Title: SBE1 1,4-alpha-glucan-branching enzyme, chloroplastic/amyloplastic, Oryza sativa

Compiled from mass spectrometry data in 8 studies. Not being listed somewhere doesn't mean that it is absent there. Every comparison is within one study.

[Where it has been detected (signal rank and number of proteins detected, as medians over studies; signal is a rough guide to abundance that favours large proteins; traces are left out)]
  leaf (Oryza sativa with Magnaporthe oryzae)  rank 310 of 2300 (1 study)
  shoot  rank 940 of 4300 (1 study)
  shoot (Oryza sativa with Rhizoctonia solani)  rank 990 of 4300 (1 study)
  leaf  rank 1200 of 6200 (5 studies, 630 to 5300)
  seedling  rank 2300 of 4200 (1 study)

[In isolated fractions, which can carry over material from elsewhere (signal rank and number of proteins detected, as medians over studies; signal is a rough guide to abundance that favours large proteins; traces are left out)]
  shoot, extracellular vesicles (Oryza sativa with Rhizoctonia solani)  rank 940 of 3300 (1 study)

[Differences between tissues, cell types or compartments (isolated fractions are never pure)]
  seed vs leaf, in Oryza sativa: 150-fold higher (n=3)